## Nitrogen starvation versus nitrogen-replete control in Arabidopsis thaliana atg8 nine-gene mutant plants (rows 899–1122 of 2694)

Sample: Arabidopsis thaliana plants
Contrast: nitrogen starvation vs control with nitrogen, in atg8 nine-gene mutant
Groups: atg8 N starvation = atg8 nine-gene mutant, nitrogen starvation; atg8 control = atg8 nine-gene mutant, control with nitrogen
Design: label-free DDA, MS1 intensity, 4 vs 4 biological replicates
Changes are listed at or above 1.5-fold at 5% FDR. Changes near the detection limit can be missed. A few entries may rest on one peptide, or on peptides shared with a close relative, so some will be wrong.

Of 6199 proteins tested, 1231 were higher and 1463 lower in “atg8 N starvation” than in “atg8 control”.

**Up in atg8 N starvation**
gene_name	accession	protein_name	fold	consistent_replicates
GSTU25	Q9SHH7	Glutathione S-transferase U25	2.8x	4/4
PVA22	B9DHD7	Vesicle-associated protein 2-2	2.8x	4/4
At3g50520	Q9SCS3	Phosphoglycerate mutase-like protein 4	2.7x	4/4
At3g06035	Q84MC0	Uncharacterized GPI-anchored protein At3g06035	2.7x	4/4
MO2	O81816	Monooxygenase 2	2.7x	4/4
At3g55020	AT3G55020	Ypt/Rab-GAP domain of gyp1p superfamily protein	2.7x	4/4
HMGS	P54873	Hydroxymethylglutaryl-CoA synthase	2.7x	4/4
FAO4B	Q94BP3	Long-chain-alcohol oxidase FAO4B	2.7x	4/4
AT3G07720.1	AT3G07720.1		2.7x	4/4
CML21	Q52K82	Probable calcium-binding protein CML21	2.7x	4/4
TFCA	O04350	Tubulin-folding cofactor A	2.7x	4/4
At2g10950	AT2G10950	BSD domain-containing protein	2.7x	4/4
BGLU46	O80690	Beta-glucosidase 46	2.7x	4/4
At4g04180	AT4G04180	P-loop containing nucleoside triphosphate hydrolases superfamily protein	2.7x	4/4
At1g64710	Q8VZ49	Alcohol dehydrogenase-like 4	2.7x	4/4
DSS1(I)	Q9XIR8	Protein DELETION OF SUV3 SUPPRESSOR 1(I)	2.7x	3/3
At1g44770	AT1G44770	At1g44770	2.7x	4/4
UGT76B1	Q9C768	UDP-glycosyltransferase 76B1	2.7x	4/4
At4g32680	AT4G32680	GET1-interacting protein	2.7x	4/4
UGT73B5	Q9ZQG4	UDP-glycosyltransferase 73B5	2.7x	4/4
SYP61	Q946Y7	Syntaxin-61	2.7x	4/4
CDC48E	Q9LZF6	Cell division control protein 48 homolog E	2.7x	4/4
MSRA3	Q9LY14	Peptide methionine sulfoxide reductase A3	2.7x	4/4
GA2	Q9SAK2	Ent-kaur-16-ene synthase, chloroplastic	2.7x	4/4
At3g61200	AT3G61200	Thioesterase domain-containing protein	2.6x	4/4
AT4G16060.1	AT4G16060.1		2.6x	4/4
IMPDH	P47996	Inosine-5'-monophosphate dehydrogenase 1	2.6x	4/4
TOL2	Q9LNC6	TOM1-like protein 2	2.6x	4/4
At2g38710	Q9ZVJ2	Uncharacterized protein At2g38710	2.6x	4/4
ILL2	P54970	IAA-amino acid hydrolase ILR1-like 2	2.6x	4/4
RGTA2	Q9FJ32	Geranylgeranyl transferase type-2 subunit alpha 2	2.6x	4/4
CAMTA2	Q6NPP4	Calmodulin-binding transcription activator 2	2.6x	4/4
At3g63000	Q9LYC2	NPL4-like protein 1	2.6x	4/4
ICL	P28297	Isocitrate lyase	2.6x	4/4
LOG8	Q84MC2	Cytokinin riboside 5'-monophosphate phosphoribohydrolase LOG8	2.6x	4/4
PFD1	Q94AF7	Prefoldin subunit 1	2.6x	4/4
At1g79270	AT1G79270	evolutionarily conserved C-terminal region 8	2.6x	4/4
PMAT1	Q940Z5	Phenolic glucoside malonyltransferase 1	2.6x	4/4
PYD3	Q8H183	Beta-ureidopropionase	2.6x	4/4
PA200	F4JC97	Proteasome activator subunit 4	2.6x	4/4
BAHD1	Q9FI40	BAHD acyltransferase At5g47980	2.6x	4/4
THAS1	Q9FI37	Thalianol synthase 1	2.6x	4/4
CSY5	Q9M1D3	Citrate synthase 5, mitochondrial	2.6x	4/4
STT3B	Q9FX21	Dolichyl-diphosphooligosaccharide--protein glycosyltransferase subunit STT3B	2.6x	4/4
PCAP1	Q96262	Plasma membrane-associated cation-binding protein 1	2.6x	4/4
ACT9	P93738	Putative actin-9	2.6x	4/4
CDKF-1	O80345	Cyclin-dependent kinase F-1	2.6x	4/4
XTH24	P24806	Xyloglucan endotransglucosylase/hydrolase protein 24	2.6x	4/4
At1g23440	AT1G23440	(thale cress) hypothetical protein	2.6x	4/4
PAP9	Q9ZQ81	Probable inactive purple acid phosphatase 9	2.6x	4/4
At3g50300	AT3G50300	HXXXD-type acyl-transferase family protein	2.6x	4/4
LTPG2	Q9LZH5	Non-specific lipid transfer protein GPI-anchored 2	2.6x	4/4
STR2	Q24JL3	Thiosulfate/3-mercaptopyruvate sulfurtransferase 2	2.5x	4/4
B3GALT2	A8MRC7	Probable beta-1,3-galactosyltransferase 2	2.5x	4/4
RABC2A	O49841	Ras-related protein RABC2a	2.5x	4/4
At4g36750	O23207	Probable NAD(P)H dehydrogenase (quinone) FQR1-like 2	2.5x	4/4
PUB41	Q0WUF6	U-box domain-containing protein 41	2.5x	4/4
At5g64250	AT5G64250	Uncharacterized protein	2.5x	4/4
FATA	Q42561	Oleoyl-acyl carrier protein thioesterase 1, chloroplastic	2.5x	4/4
JAL10	Q8GWI7	Jacalin-related lectin 10	2.5x	4/4
GLC	O80816	Acyltransferase GLAUCE	2.5x	4/4
CATHB3	Q94K85	Cathepsin B-like protease 3	2.5x	4/4
At4g15610	Q9FE29	CASP-like protein 1D1	2.5x	4/4
At3g51250	Q9SD22	Senescence/dehydration-associated protein At3g51250	2.5x	4/4
SPS1	Q94BT0	Sucrose-phosphate synthase 1	2.5x	4/4
At3g15090	AT3G15090	AT3g15090/K15M2_24	2.5x	4/4
BGAL17	Q93Z24	Beta-galactosidase 17	2.5x	3/3
NUDT7	Q9SU14	Nudix hydrolase 7	2.5x	4/4
At2g34357	AT2G34357	ARM repeat superfamily protein	2.5x	4/4
WRKY1	Q9SI37	WRKY transcription factor 1	2.5x	4/4
AT5G54760.3	AT5G54760.3		2.5x	4/4
IQM4	O64851	IQ domain-containing protein IQM4	2.5x	4/4
CTL1	Q9MA41	Chitinase-like protein 1	2.5x	4/4
AAA1	Q9SEX2	Katanin p60 ATPase-containing subunit A1	2.5x	4/4
PPA2	P21216	Soluble inorganic pyrophosphatase 2	2.5x	4/4
At2g32850	AT2G32850	non-specific serine/threonine protein kinase	2.5x	4/4
PCAP2	Q9LU05	Plasma membrane-associated cation-binding protein 2	2.5x	4/4
At1g78550	AT1G78550	2-oxoglutarate (2OG) and Fe(II)-dependent oxygenase superfamily protein	2.4x	4/4
At1g59520	AT1G59520	(thale cress) hypothetical protein	2.4x	4/4
GMD1	Q9SNY3	GDP-mannose 4,6 dehydratase 1	2.4x	4/4
LIGB	Q949R4	Extradiol ring-cleavage dioxygenase	2.4x	4/4
LTPG5	Q9LJ86	Non-specific lipid transfer protein GPI-anchored 5	2.4x	4/4
SMT3	Q94JS4	24-methylenesterol C-methyltransferase 3	2.4x	4/4
At5g20550	AT5G20550	(thale cress) hypothetical protein	2.4x	4/4
SCYL2B	Q9C9H8	SCY1-like protein 2 B	2.4x	4/4
At3g03270	AT3G03270	Hypoxia Responsive Universal Stress Protein 1	2.4x	4/4
At4g26220	Q9C5D7	Probable caffeoyl-CoA O-methyltransferase At4g26220	2.4x	4/4
AOC3	Q9LS01	Allene oxide cyclase 3, chloroplastic	2.4x	4/4
DRT100	Q00874	DNA damage-repair/toleration protein DRT100	2.4x	4/4
At4g29700	AT4G29700	Uncharacterized protein	2.4x	4/4
At1g15400	Q9XI29	Uncharacterized protein At1g15400	2.4x	4/4
CCOAOMT1	O49499	Caffeoyl-CoA O-methyltransferase 1	2.4x	4/4
LPXK	Q8LEA0	Probable tetraacyldisaccharide 4'-kinase, mitochondrial	2.4x	4/4
UGT71C4	Q9LML6	Flavonol 3-O-glucosyltransferase UGT71C4	2.4x	4/4
CORI3	Q9SUR6	Cystine lyase CORI3	2.4x	4/4
AT5G17910.3	AT5G17910.3		2.4x	4/4
GLU2	Q9T0P4	Ferredoxin-dependent glutamate synthase 2, chloroplastic	2.4x	4/4
At5g19050	AT5G19050	Uncharacterized protein	2.4x	4/4
PAP2	O49629	Probable plastid-lipid-associated protein 2, chloroplastic	2.4x	4/4
BSL3	Q9SHS7	Serine/threonine-protein phosphatase BSL3	2.4x	4/4
ALEU	Q8H166	Thiol protease aleurain	2.4x	4/4
At1g55450	AT1G55450	S-adenosyl-L-methionine-dependent methyltransferases superfamily protein	2.4x	4/4
UAH	Q8VXY9	Ureidoglycolate hydrolase	2.4x	4/4
ASPG1	Q9LS40	Protein ASPARTIC PROTEASE IN GUARD CELL 1	2.4x	4/4
GSTF11	Q96324	Glutathione S-transferase F11	2.4x	4/4
CCD8	Q8VY26	Carotenoid cleavage dioxygenase 8, chloroplastic	2.4x	4/4
ILL1	P54969	IAA-amino acid hydrolase ILR1-like 1	2.3x	4/4
AHL1	Q8VYJ2	AT-hook motif nuclear-localized protein 1	2.3x	4/4
LUL2	Q9LFH6	Probable E3 ubiquitin-protein ligase LUL2	2.3x	4/4
At1g28660	Q9FPE4	GDSL esterase/lipase At1g28660	2.3x	4/4
AT3G52660.2	AT3G52660.2		2.3x	4/4
FMOGS-OX4	Q93Y23	Flavin-containing monooxygenase FMO GS-OX4	2.3x	4/4

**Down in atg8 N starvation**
symbol	accession	description	fold	consistent_replicates
RAF1.2	Q9SR19	Rubisco accumulation factor 1.2, chloroplastic	4.2x	4/4
EMB2261	Q5G1T1	Pentatricopeptide repeat-containing protein At3g49170, chloroplastic	4.2x	2/2
ACA4	O22218	Calcium-transporting ATPase 4, plasma membrane-type	4.2x	4/4
HEMB1	Q9SFH9	Delta-aminolevulinic acid dehydratase 1, chloroplastic	4.2x	4/4
At4g32260	AT4G32260	PIGMENT DEFECTIVE 334	4.2x	4/4
At1g80480	AT1G80480	plastid transcriptionally active 17	4.2x	4/4
FBA1	Q9SJU4	Fructose-bisphosphate aldolase 1, chloroplastic	4.2x	4/4
EXL2	Q9FE06	Protein EXORDIUM-like 2	4.1x	4/4
BAG7	Q9LVA0	BAG family molecular chaperone regulator 7	4.1x	4/4
At2g41950	AT2G41950	At2g41950/T6D20.26	4.1x	4/4
HEI10	F4HRI2	E3 ubiquitin-protein ligase CCNB1IP1 homolog	4.1x	4/4
RIBA1	P47924	Bifunctional riboflavin biosynthesis protein RIBA 1, chloroplastic	4.1x	4/4
ASHR2	Q9ZUM9	Histone-lysine N-methyltransferase ASHR2	4.1x	4/4
CP29B	Q9ZUU4	RNA-binding protein CP29B, chloroplastic	4.1x	4/4
At3g29185	AT3G29185	BIOGENESIS FACTOR REQUIRED FOR ATP SYNTHASE 1	4.1x	4/4
At4g30620	Q9M098	Nucleoid-associated protein At4g30620, chloroplastic	4.1x	4/4
At3g59480	Q9M1B9	Probable fructokinase-4	4.1x	4/4
AT3G18035.1	AT3G18035.1		4.1x	4/4
ndhH	P56753	NAD(P)H-quinone oxidoreductase subunit H, chloroplastic	4.1x	4/4
RPL4	O50061	Large ribosomal subunit protein uL4c	4.1x	4/4
rpl33	P56796	Large ribosomal subunit protein bL33c	4.1x	4/4
At4g15790	AT4G15790	Uncharacterized protein	4x	4/4
TL17	P81760	Thylakoid lumenal 17.4 kDa protein, chloroplastic	4x	4/4
RH39	Q56X76	DEAD-box ATP-dependent RNA helicase 39	4x	4/4
At1g04190	AT1G04190	tetratricopeptide repeat 3	4x	4/4
At1g17220	Q9SHI1	Translation initiation factor IF-2, chloroplastic	4x	4/4
At5g04600	AT5G04600	(thale cress) hypothetical protein	4x	4/4
At2g35410	AT2G35410	Putative chloroplast RNA binding protein	4x	4/4
RCA	P10896	Ribulose bisphosphate carboxylase/oxygenase activase, chloroplastic	4x	4/4
atpE	P09468	ATP synthase epsilon chain, chloroplastic	4x	4/4
PSBT	Q39195	Photosystem II 5 kDa protein, chloroplastic	4x	4/4
PGR5	Q9SL05	Protein PROTON GRADIENT REGULATION 5, chloroplastic	4x	4/4
PAC	Q39089	Protein PALE CRESS, chloroplastic	4x	4/4
ndhM	Q2V2S7	NAD(P)H-quinone oxidoreductase subunit M, chloroplastic	4x	4/4
At4g22380	AT4G22380	H/ACA ribonucleoprotein complex subunit 2	4x	4/4
At5g46070	AT5G46070	GUANYLATE-BINDING PROTEIN-LIKE 3	3.9x	4/4
AOR	Q9ZUC1	NADPH-dependent alkenal/one oxidoreductase, chloroplastic	3.9x	4/4
CFBP1	P25851	Fructose-1,6-bisphosphatase 1, chloroplastic	3.9x	4/4
STR11	Q0WWT7	Rhodanese-like domain-containing protein 11, chloroplastic	3.9x	4/4
RPS6	Q8VY91	Small ribosomal subunit protein bS6c	3.9x	4/4
VIP4	Q9FNQ0	Protein LEO1 homolog	3.9x	4/4
PCMP-H33	O82380	Pentatricopeptide repeat-containing protein At2g29760, chloroplastic	3.9x	2/2
LFNR1	Q9FKW6	Ferredoxin--NADP reductase, leaf isozyme 1, chloroplastic	3.9x	4/4
AT3G14900.1	AT3G14900.1	EMBRYO DEFECTIVE 3120	3.9x	4/4
HMGB1	O49595	High mobility group B protein 1	3.9x	4/4
RPL5	O04603	Large ribosomal subunit protein uL5c	3.9x	4/4
LEC	Q9LJR2	Lectin-like protein LEC	3.9x	4/4
At5g57120	AT5G57120	Srp40 C-terminal domain-containing protein	3.9x	4/4
At1g68590	Q9SX22	Small ribosomal subunit protein cS23z	3.8x	4/4
FKBP19	Q9LYR5	Peptidyl-prolyl cis-trans isomerase FKBP19, chloroplastic	3.8x	4/4
AT5G62720.1	AT5G62720.1		3.8x	4/4
OTU5	Q9LYC7	OVARIAN TUMOR DOMAIN-containing deubiquitinating enzyme 5	3.8x	4/4
AGAL2	Q8RX86	Alpha-galactosidase 2	3.8x	4/4
At4g38225	AT4G38225	Glycerol kinase	3.8x	4/4
At3g46630	AT3G46630	Uncharacterized protein	3.8x	4/4
At4g24350	AT4G24350	Phosphorylase superfamily protein	3.8x	4/4
FMT	F4J5S1	Clustered mitochondria protein	3.8x	4/4
CURT1B	Q8LCA1	Protein CURVATURE THYLAKOID 1B, chloroplastic	3.8x	4/4
OBGL	Q8L7L0	GTP-binding protein OBGC, chloroplastic	3.7x	4/4
BGAL4	Q9SCV8	Beta-galactosidase 4	3.7x	4/4
HISN1A	Q9S762	ATP phosphoribosyltransferase 1, chloroplastic	3.7x	4/4
PSRP2	Q8VYM4	Small ribosomal subunit protein cS22	3.7x	4/4
AT4G02850.1	AT4G02850.1	D-amino acid racemase1	3.7x	2/2
PRIN2	Q9XIK0	Protein PLASTID REDOX INSENSITIVE 2, chloroplastic	3.7x	4/4
CSP1	O65639	Cold shock protein 1	3.7x	4/4
ALS	P17597	Acetolactate synthase, chloroplastic	3.7x	4/4
NIA1	P11832	Nitrate reductase [NADH] 1	3.7x	4/4
CSP41A	Q9LYA9	Chloroplast stem-loop binding protein of 41 kDa a, chloroplastic	3.7x	4/4
FIB1	Q9FEF8	rRNA 2'-O-methyltransferase fibrillarin 1	3.7x	4/4
PHOT1	O48963	Phototropin-1	3.7x	4/4
LTP5	Q9XFS7	Non-specific lipid-transfer protein 5	3.7x	4/4
rpl22	P56795	Large ribosomal subunit protein uL22c	3.7x	4/4
FDC1	O23344	Ferredoxin C 1, chloroplastic	3.7x	4/4
DRT112	P42699	Plastocyanin major isoform, chloroplastic	3.6x	4/4
At1g33040	Q8LGC6	Nascent polypeptide-associated complex subunit alpha-like protein 5	3.6x	4/4
HSP90-5	Q9SIF2	Heat shock protein 90-5, chloroplastic	3.6x	4/4
CRY1	Q43125	Cryptochrome-1	3.6x	4/4
TGG2	Q9C5C2	Myrosinase 2	3.6x	4/4
SSL4	Q9SD07	Protein STRICTOSIDINE SYNTHASE-LIKE 4	3.6x	4/4
RPL13	Q9SYL9	Large ribosomal subunit protein uL13c	3.6x	4/4
At4g39970	Q680K2	Haloacid dehalogenase-like hydrolase domain-containing protein At4g39970	3.6x	4/4
RBOHJ	Q9LZU9	Putative respiratory burst oxidase homolog protein J	3.6x	4/4
At1g71500	AT1G71500	PhotoSystem B protein 33, Light-harvesting-like 8	3.6x	3/3
SF1	Q9LU44	Splicing factor-like protein 1	3.6x	4/4
SKL2	O82290	Probable inactive shikimate kinase like 2, chloroplastic	3.6x	4/4
PSRP5	Q9LER7	Large ribosomal subunit protein cL37	3.6x	4/4
ABCI8	Q9ZS97	Iron-sulfur cluster assembly SufBD family protein ABCI8, chloroplastic	3.6x	4/4
At5g13200	Q9LYV6	GEM-like protein 5	3.6x	4/4
GER3	P94072	Germin-like protein subfamily 3 member 3	3.5x	4/4
At1g74770	F4HVS0	Zinc finger protein BRUTUS-like At1g74770	3.5x	4/4
PNP1	Q8GZQ3	Polyribonucleotide nucleotidyltransferase 1, chloroplastic	3.5x	4/4
RPL17	Q9M385	Large ribosomal subunit protein bL17c	3.5x	4/4
AT4G21445.1	AT4G21445.1	CHLORORESPIRATORY REDUCTION 9	3.5x	4/4
RPL3A	Q9SKX4	Large ribosomal subunit protein uL3c	3.5x	4/4
At1g01080	AT1G01080	RNA-binding (RRM/RBD/RNP motifs) family protein	3.5x	4/4
CSD2	O78310	Superoxide dismutase [Cu-Zn] 2, chloroplastic	3.5x	4/4
MORF2	O22793	Multiple organellar RNA editing factor 2, chloroplastic	3.5x	4/4
At3g54400	AT3G54400	Peptidase A1 domain-containing protein	3.5x	4/4
At2g34050	AT2G34050	ATP synthase mitochondrial F1 complex assembly factor 1	3.5x	4/4
CPEFG	Q9SI75	Elongation factor G, chloroplastic	3.5x	4/4
RPL21	P51412	Large ribosomal subunit protein bL21c	3.5x	4/4
NAA15	Q8VZM1	N-terminal acetyltransferase A complex auxiliary subunit NAA15	3.5x	4/4
HIRD11	Q9SLJ2	Dehydrin HIRD11	3.5x	4/4
AT1G03220.1	AT1G03220.1	secreted aspartic protease 2	3.4x	4/4
rps15	P56805	Small ribosomal subunit protein uS15c	3.4x	4/4
rps2	P56797	Small ribosomal subunit protein uS2c	3.4x	4/4
PER12	Q96520	Peroxidase 12	3.4x	4/4
PER16	Q96518	Peroxidase 16	3.4x	2/2
At5g14910	AT5G14910	AT5g14910/F2G14_30	3.4x	4/4
At1g26160	AT1G26160	5'-deoxynucleotidase	3.4x	4/4
RPS9	Q9XJ27	Small ribosomal subunit protein uS9c	3.4x	4/4
AT3G28290.1	AT3G28290.1		3.4x	4/4